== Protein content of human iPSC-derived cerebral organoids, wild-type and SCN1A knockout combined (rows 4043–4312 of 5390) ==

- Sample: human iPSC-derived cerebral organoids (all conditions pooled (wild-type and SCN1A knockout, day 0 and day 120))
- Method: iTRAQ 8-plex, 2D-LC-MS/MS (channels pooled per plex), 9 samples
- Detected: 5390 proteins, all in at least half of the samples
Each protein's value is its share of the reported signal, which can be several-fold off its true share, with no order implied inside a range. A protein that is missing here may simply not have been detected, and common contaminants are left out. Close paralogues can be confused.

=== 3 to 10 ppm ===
- AAGAB – Alpha- and gamma-adaptin-binding protein p34 [Q6PD74]
- ABHD14B – Putative protein-lysine deacylase ABHD14B [Q96IU4]
- ADA – Adenosine deaminase [P00813]
- AHNAK2 – Protein AHNAK2 [Q8IVF2]
- AKAP17A – A-kinase anchor protein 17A [Q02040]
- ALG11 – GDP-Man:Man(3)GlcNAc(2)-PP-Dol alpha-1,2-mannosyltransferase [Q2TAA5]
- ALG9 – Alpha-1,2-mannosyltransferase ALG9 [Q9H6U8]
- ALKBH5 – RNA demethylase ALKBH5 [Q6P6C2]
- ANKZF1 – tRNA endonuclease ANKZF1 [Q9H8Y5]
- ANO8 – Anoctamin-8 [Q9HCE9]
- AP1G2 – AP-1 complex subunit gamma-like 2 [O75843]
- AP1S1 – AP-1 complex subunit sigma-1A [P61966]
- APIP – Methylthioribulose-1-phosphate dehydratase [Q96GX9]
- ARHGEF10 – Rho guanine nucleotide exchange factor 10 [O15013]
- ARID1B – AT-rich interactive domain-containing protein 1B [Q8NFD5]
- ARK2N – Protein ARK2N [Q96B23]
- ARL15 – ADP-ribosylation factor-like protein 15 [Q9NXU5]
- ARRB2 – Beta-arrestin-2 [P32121]
- ATF7IP – Activating transcription factor 7-interacting protein 1 [Q6VMQ6]
- ATP6V0A2 – V-type proton ATPase 116 kDa subunit a 2 [Q9Y487]
- ATP6V0D2 – V-type proton ATPase subunit d 2 [Q8N8Y2]
- ATPAF1 – ATP synthase mitochondrial F1 complex assembly factor 1 [Q5TC12]
- ATRN – Attractin [O75882]
- ATXN7L3B – Ataxin-7-like protein 3B [Q96GX2]
- BAG5 – BAG family molecular chaperone regulator 5 [Q9UL15]
- BARGIN – Bargin [Q6ZT62]
- BCS1L – Mitochondrial chaperone BCS1 [Q9Y276]
- BOD1 – Biorientation of chromosomes in cell division protein 1 [Q96IK1]
- BPNT2 – Golgi-resident adenosine 3',5'-bisphosphate 3'-phosphatase [Q9NX62]
- BRD2 – Bromodomain-containing protein 2 [P25440]
- BRD7 – Bromodomain-containing protein 7 [Q9NPI1]
- BTAF1 – TATA-binding protein-associated factor 172 [O14981]
- C8orf82 – UPF0598 protein C8orf82 [Q6P1X6]
- CAMK4 – Calcium/calmodulin-dependent protein kinase type IV [Q16566]
- CAMSAP1 – Calmodulin-regulated spectrin-associated protein 1 [Q5T5Y3]
- CASTOR2 – Cytosolic arginine sensor for mTORC1 subunit 2 [A6NHX0]
- CAT – Catalase [P04040]
- CCDC12 – Coiled-coil domain-containing protein 12 [Q8WUD4]
- CCDC91 – Coiled-coil domain-containing protein 91 [Q7Z6B0]
- CDC20 – Cell division cycle protein 20 homolog [Q12834]
- CDK12 – Cyclin-dependent kinase 12 [Q9NYV4]
- CDK9 – Cyclin-dependent kinase 9 [P50750]
- CENPF – Centromere protein F [P49454]
- CEP41 – Centrosomal protein of 41 kDa [Q9BYV8]
- CHEK2 – Serine/threonine-protein kinase Chk2 [O96017]
- CHMP4A – Charged multivesicular body protein 4a [Q9BY43]
- CHN1 – N-chimaerin [P15882]
- CMC2 – COX assembly mitochondrial protein 2 homolog [Q9NRP2]
- CNN1 – Calponin-1 [P51911]
- COA6 – Cytochrome c oxidase assembly factor 6 homolog [Q5JTJ3]
- COG4 – Conserved oligomeric Golgi complex subunit 4 [Q9H9E3]
- COL6A3 – Collagen alpha-3(VI) chain [P12111]
- COMMD5 – COMM domain-containing protein 5 [Q9GZQ3]
- COQ5 – 2-methoxy-6-polyprenyl-1,4-benzoquinol methylase, mitochondrial [Q5HYK3]
- COX7A2L – Cytochrome c oxidase subunit 7A2-like, mitochondrial [O14548]
- CPPED1 – Serine/threonine-protein phosphatase CPPED1 [Q9BRF8]
- CPT1A – Carnitine O-palmitoyltransferase 1, liver isoform [P50416]
- CPT1C – Palmitoyl thioesterase CPT1C [Q8TCG5]
- CRELD2 – Protein disulfide isomerase CRELD2 [Q6UXH1]
- CTDP1 – RNA polymerase II subunit A C-terminal domain phosphatase [Q9Y5B0]
- CTSL/CTSL3P – Procathepsin L [P07711]
- CWC15 – Spliceosome-associated protein CWC15 homolog [Q9P013]
- D2HGDH – D-2-hydroxyglutarate dehydrogenase, mitochondrial [Q8N465]
- DCP1A – mRNA-decapping enzyme 1A [Q9NPI6]
- DDX24 – ATP-dependent RNA helicase DDX24 [Q9GZR7]
- DDX51 – ATP-dependent RNA helicase DDX51 [Q8N8A6]
- DENND10P1/DENND10 – Putative DENN domain-containing protein 10 B [Q6NSW5]
- DHRS4/DHRS4L1 – Dehydrogenase/reductase SDR family member 4 [Q9BTZ2]
- DICER1 – Endoribonuclease Dicer [Q9UPY3]
- DIRAS1 – GTP-binding protein Di-Ras1 [O95057]
- DLG2 – Disks large homolog 2 [Q15700]
- DLG4 – Disks large homolog 4 [P78352]
- DRAP1 – Dr1-associated corepressor [Q14919]
- ECD – Protein ecdysoneless homolog [O95905]
- ENDOD1 – Endonuclease domain-containing 1 protein [O94919]
- EPHB4 – Ephrin type-B receptor 4 [P54760]
- ERMP1 – Endoplasmic reticulum metallopeptidase 1 [Q7Z2K6]
- ETFDH – Electron transfer flavoprotein-ubiquinone oxidoreductase, mitochondrial [Q16134]
- EVI5L – EVI5-like protein [Q96CN4]
- EXOG – Nuclease EXOG, mitochondrial [Q9Y2C4]
- FAM120B – Constitutive coactivator of peroxisome proliferator-activated receptor gamma [Q96EK7]
- FARP2 – FERM, ARHGEF and pleckstrin domain-containing protein 2 [O94887]
- FBXL18 – F-box/LRR-repeat protein 18 [Q96ME1]
- FBXO30 – F-box only protein 30 [Q8TB52]
- FECH – Ferrochelatase, mitochondrial [P22830]
- FKBP11 – Peptidyl-prolyl cis-trans isomerase FKBP11 [Q9NYL4]
- FNDC3A – Fibronectin type-III domain-containing protein 3A [Q9Y2H6]
- GABARAPL1 – Gamma-aminobutyric acid receptor-associated protein-like 1 [Q9H0R8]
- GABPA – GA-binding protein alpha chain [Q06546]
- GDF15 – Growth/differentiation factor 15 [Q99988]
- GOLGA4 – Golgin subfamily A member 4 [Q13439]
- GPR107 – Protein GPR107 [Q5VW38]
- GTF2B – Transcription initiation factor IIB [Q00403]
- HS1BP3 – HCLS1-binding protein 3 [Q53T59]
- IDS – Iduronate 2-sulfatase [P22304]
- IDUA – Alpha-L-iduronidase [P35475]
- IFITM3 – Interferon-induced transmembrane protein 3 [Q01628]
- IGFBPL1 – Insulin-like growth factor-binding protein-like 1 [Q8WX77]
- IMP4 – U3 small nucleolar ribonucleoprotein protein IMP4 [Q96G21]
- IMPACT – Protein IMPACT [Q9P2X3]
- INPP5K – Inositol polyphosphate 5-phosphatase K [Q9BT40]
- INTS1 – Integrator complex subunit 1 [Q8N201]
- IPO8 – Importin-8 [O15397]
- ITGA7 – Integrin alpha-7 [Q13683]
- JMJD1C – Probable JmjC domain-containing histone demethylation protein 2C [Q15652]
- KATNB1 – Katanin p80 WD40 repeat-containing subunit B1 [Q9BVA0]
- KDELR1 – ER lumen protein-retaining receptor 1 [P24390]
- KIF14 – Kinesin-like protein KIF14 [Q15058]
- KIF20A – Kinesin-like protein KIF20A [O95235]
- KIFC1 – Kinesin-like protein KIFC1 [Q9BW19]
- KIN – DNA/RNA-binding protein KIN17 [O60870]
- KRI1 – Protein KRI1 homolog [Q8N9T8]
- LAGE3 – EKC/KEOPS complex subunit LAGE3 [Q14657]
- LARP4B – La-related protein 4B [Q92615]
- LCLAT1 – Lysocardiolipin acyltransferase 1 [Q6UWP7]
- LLGL2 – LLGL scribble cell polarity complex component 2 [Q6P1M3]
- LPCAT3 – Lysophospholipid acyltransferase 5 [Q6P1A2]
- LUZP1 – Leucine zipper protein 1 [Q86V48]
- MACROD2 – ADP-ribose glycohydrolase MACROD2 [A1Z1Q3]
- MAD2L2 – Mitotic spindle assembly checkpoint protein MAD2B [Q9UI95]
- MAGED4 – Melanoma-associated antigen D4 [Q96JG8]
- MAN2B2 – Epididymis-specific alpha-mannosidase [Q9Y2E5]
- MB21D2 – Nucleotidyltransferase MB21D2 [Q8IYB1]
- MBD1 – Methyl-CpG-binding domain protein 1 [Q9UIS9]
- MCAT – Malonyl-CoA-acyl carrier protein transacylase, mitochondrial [Q8IVS2]
- MCFD2 – Multiple coagulation factor deficiency protein 2 [Q8NI22]
- MEAF6 – Chromatin modification-related protein MEAF6 [Q9HAF1]
- MGMT – Methylated-DNA--protein-cysteine methyltransferase [P16455]
- MID1IP1 – Mid1-interacting protein 1 [Q9NPA3]
- MLH1 – DNA mismatch repair protein Mlh1 [P40692]
- MRPL30 – Large ribosomal subunit protein uL30m [Q8TCC3]
- MRPL35 – Large ribosomal subunit protein bL35m [Q9NZE8]
- MRPL52 – Large ribosomal subunit protein mL52 [Q86TS9]
- MRPL53 – Large ribosomal subunit protein mL53 [Q96EL3]
- MRPS24 – Small ribosomal subunit protein uS3m [Q96EL2]
- MRPS28 – Small ribosomal subunit protein bS1m [Q9Y2Q9]
- MTARC2 – Mitochondrial amidoxime reducing component 2 [Q969Z3]
- MTNAP1 – Mitochondrial nucleoid-associated protein 1 [Q9BSJ5]
- MVB12A – Multivesicular body subunit 12A [Q96EY5]
- MYO1E – Unconventional myosin-Ie [Q12965]
- NAA30 – N-alpha-acetyltransferase 30 [Q147X3]
- NDC80 – Kinetochore protein NDC80 homolog [O14777]
- NDUFA7 – NADH dehydrogenase [ubiquinone] 1 alpha subcomplex subunit 7 [O95182]
- NEK9 – Serine/threonine-protein kinase Nek9 [Q8TD19]
- NGLY1 – Peptide-N(4)-(N-acetyl-beta-glucosaminyl)asparagine amidase [Q96IV0]
- NISCH – Nischarin [Q9Y2I1]
- NOC3L – Nucleolar complex protein 3 homolog [Q8WTT2]
- NOL3 – Nucleolar protein 3 [O60936]
- NOP14 – Nucleolar protein 14 [P78316]
- NOP9 – Nucleolar protein 9 [Q86U38]
- NOS1AP – Carboxyl-terminal PDZ ligand of neuronal nitric oxide synthase protein [O75052]
- NPRL3 – GATOR1 complex protein NPRL3 [Q12980]
- NRXN2 – Neurexin-2 [Q9P2S2]
- OS9 – Protein OS-9 [Q13438]
- OSBPL2 – Oxysterol-binding protein-related protein 2 [Q9H1P3]
- OTUD6B – Deubiquitinase OTUD6B [Q8N6M0]
- OXR1 – Oxidation resistance protein 1 [Q8N573]
- PACS2 – Phosphofurin acidic cluster sorting protein 2 [Q86VP3]
- PAK4 – Serine/threonine-protein kinase PAK 4 [O96013]
- PARG – Poly(ADP-ribose) glycohydrolase [Q86W56]
- PARVA – Alpha-parvin [Q9NVD7]
- PCDHA4 – Protocadherin alpha-4 [Q9UN74]
- PCDHB2/PCDHB3 – Protocadherin beta-2 [Q9Y5E7]
- PDCD2L – Programmed cell death protein 2-like [Q9BRP1]
- PDCD4 – Programmed cell death protein 4 [Q53EL6]
- PFKFB2 – 6-phosphofructo-2-kinase/fructose-2,6-bisphosphatase 2 [O60825]
- PHF24 – PHD finger protein 24 [Q9UPV7]
- PHKG2 – Phosphorylase b kinase gamma catalytic chain, liver/testis isoform [P15735]
- PI4K2A – Phosphatidylinositol 4-kinase type 2-alpha [Q9BTU6]
- PIK3C3 – Phosphatidylinositol 3-kinase catalytic subunit type 3 [Q8NEB9]
- PLXNB1 – Plexin-B1 [O43157]
- PODXL2 – Podocalyxin-like protein 2 [Q9NZ53]
- POLA2 – DNA polymerase alpha subunit B [Q14181]
- PPIP5K2 – Inositol hexakisphosphate and diphosphoinositol-pentakisphosphate kinase 2 [O43314]
- PPM1F – Protein phosphatase 1F [P49593]
- PPP1R18 – Phostensin [Q6NYC8]
- PPP6R2 – Serine/threonine-protein phosphatase 6 regulatory subunit 2 [O75170]
- PRKCD – Protein kinase C delta type [Q05655]
- PRTFDC1 – Phosphoribosyltransferase domain-containing protein 1 [Q9NRG1]
- PSME3IP1 – PSME3-interacting protein [Q9GZU8]
- PSMG3 – Proteasome assembly chaperone 3 [Q9BT73]
- PYCR3 – Pyrroline-5-carboxylate reductase 3 [Q53H96]
- QSER1 – Glutamine and serine-rich protein 1 [Q2KHR3]
- QTRT1 – Queuine tRNA-ribosyltransferase catalytic subunit 1 [Q9BXR0]
- RAB39A – Ras-related protein Rab-39A [Q14964]
- RAB9B – Ras-related protein Rab-9B [Q9NP90]
- RABL2B/RABL2A – Rab-like protein 2B [Q9UNT1]
- RALGAPA1 – Ral GTPase-activating protein subunit alpha-1 [Q6GYQ0]
- RAP1GAP – Rap1 GTPase-activating protein 1 [P47736]
- RAPH1 – Ras-associated and pleckstrin homology domains-containing protein 1 [Q70E73]
- RBM28 – RNA-binding protein 28 [Q9NW13]
- RBM5 – RNA-binding protein 5 [P52756]
- RCC1L – RCC1-like G exchanging factor-like protein [Q96I51]
- RCOR1 – REST corepressor 1 [Q9UKL0]
- RDH13 – Retinol dehydrogenase 13 [Q8NBN7]
- RDH14 – Retinol dehydrogenase 14 [Q9HBH5]
- REXO4 – RNA exonuclease 4 [Q9GZR2]
- RFT1 – Man(5)GlcNAc(2)-PP-dolichol translocation protein RFT1 [Q96AA3]
- RIOK2 – Serine/threonine-protein kinase RIO2 [Q9BVS4]
- RIPK1 – Receptor-interacting serine/threonine-protein kinase 1 [Q13546]
- RNF123 – E3 ubiquitin-protein ligase RNF123 [Q5XPI4]
- RPP25L – Ribonuclease P protein subunit p25-like protein [Q8N5L8]
- RPS6KB1 – Ribosomal protein S6 kinase beta-1 [P23443]
- RTN4IP1 – NAD(P)H oxidoreductase RTN4IP1, mitochondrial [Q8WWV3]
- RWDD4 – RWD domain-containing protein 4 [Q6NW29]
- S100A16 – Protein S100-A16 [Q96FQ6]
- SARAF – Store-operated calcium entry-associated regulatory factor [Q96BY9]
- SCAF1 – Splicing factor, arginine/serine-rich 19 [Q9H7N4]
- SCAMP4 – Secretory carrier-associated membrane protein 4 [Q969E2]
- SCD5 – Stearoyl-CoA desaturase 5 [Q86SK9]
- SCRN2 – Secernin-2 [Q96FV2]
- SDAD1 – Protein SDA1 homolog [Q9NVU7]
- SELENOI – Ethanolaminephosphotransferase 1 [Q9C0D9]
- SESTD1 – SEC14 domain and spectrin repeat-containing protein 1 [Q86VW0]
- SIAE – Sialate O-acetylesterase [Q9HAT2]
- SKA3 – Spindle and kinetochore-associated protein 3 [Q8IX90]
- SLC12A9 – Solute carrier family 12 member 9 [Q9BXP2]
- SLC25A17 – Peroxisomal membrane protein PMP34 [O43808]
- SMC5 – Structural maintenance of chromosomes protein 5 [Q8IY18]
- SMYD3 – Histone-lysine N-methyltransferase SMYD3 [Q9H7B4]
- SNX8 – Sorting nexin-8 [Q9Y5X2]
- SPC24 – Kinetochore protein Spc24 [Q8NBT2]
- SPECC1 – Cytospin-B [Q5M775]
- SPNS1 – Protein spinster homolog 1 [Q9H2V7]
- SPON1 – Spondin-1 [Q9HCB6]
- SRBD1 – S1 RNA-binding domain-containing protein 1 [Q8N5C6]
- SSBP3/SSBP2 – Single-stranded DNA-binding protein 3 [Q9BWW4]
- STK38L – Serine/threonine-protein kinase 38-like [Q9Y2H1]
- STX18 – Syntaxin-18 [Q9P2W9]
- SULT4A1 – Sulfotransferase 4A1 [Q9BR01]
- SV2B – Synaptic vesicle glycoprotein 2B [Q7L1I2]
- SVIL – Supervillin [O95425]
- SYNPR – Synaptoporin [Q8TBG9]
- TACC2 – Transforming acidic coiled-coil-containing protein 2 [O95359]
- TCF25 – Ribosome quality control complex subunit TCF25 [Q9BQ70]
- TERF2 – Telomeric repeat-binding factor 2 [Q15554]
- THSD7A – Thrombospondin type-1 domain-containing protein 7A [Q9UPZ6]
- TMEM70 – Transmembrane protein 70, mitochondrial [Q9BUB7]
- TNIK – TRAF2 and NCK-interacting protein kinase [Q9UKE5]
- TPRKB – EKC/KEOPS complex subunit TPRKB [Q9Y3C4]
- TRAPPC5 – Trafficking protein particle complex subunit 5 [Q8IUR0]
- TRIP4 – Activating signal cointegrator 1 [Q15650]
- TSC1 – Hamartin [Q92574]
- TSSC4 – U5 small nuclear ribonucleoprotein TSSC4 [Q9Y5U2]
- TSSK4 – Testis-specific serine/threonine-protein kinase 4 [Q6SA08]
- TTC39C – Tetratricopeptide repeat protein 39C [Q8N584]
- UBAC1 – Ubiquitin-associated domain-containing protein 1 [Q9BSL1]
- UBR1 – E3 ubiquitin-protein ligase UBR1 [Q8IWV7]
- UBR7 – Putative E3 ubiquitin-protein ligase UBR7 [Q8N806]
- UNC119 – Protein unc-119 homolog A [Q13432]
- URB1 – Nucleolar pre-ribosomal-associated protein 1 [O60287]
- URB2 – Unhealthy ribosome biogenesis protein 2 homolog [Q14146]
- USP28 – Ubiquitin carboxyl-terminal hydrolase 28 [Q96RU2]
- USP32 – Ubiquitin carboxyl-terminal hydrolase 32 [Q8NFA0]
- UTP3 – Something about silencing protein 10 [Q9NQZ2]
- VCPIP1 – Deubiquitinating protein VCPIP1 [Q96JH7]
- VIL1 – Villin-1 [P09327]
- VPS13A – Intermembrane lipid transfer protein VPS13A [Q96RL7]
- VTI1B – Vesicle transport through interaction with t-SNAREs homolog 1B [Q9UEU0]
- WDR4 – tRNA (guanine-N(7)-)-methyltransferase non-catalytic subunit WDR4 [P57081]
- WFS1 – Wolframin [O76024]
- WIZ – Protein Wiz [O95785]
- WLS – Protein wntless homolog [Q5T9L3]
- WRN – Bifunctional 3'-5' exonuclease/ATP-dependent helicase WRN [Q14191]
- WRNIP1 – ATPase WRNIP1 [Q96S55]
- XPR1 – Solute carrier family 53 member 1 [Q9UBH6]
- YEATS4 – YEATS domain-containing protein 4 [O95619]
- ZNF622 – Cytoplasmic 60S subunit biogenesis factor ZNF622 [Q969S3]
- ZSCAN10 – Zinc finger and SCAN domain-containing protein 10 [Q96SZ4]
- ZZEF1 – Zinc finger ZZ-type and EF-hand domain-containing protein 1 [O43149]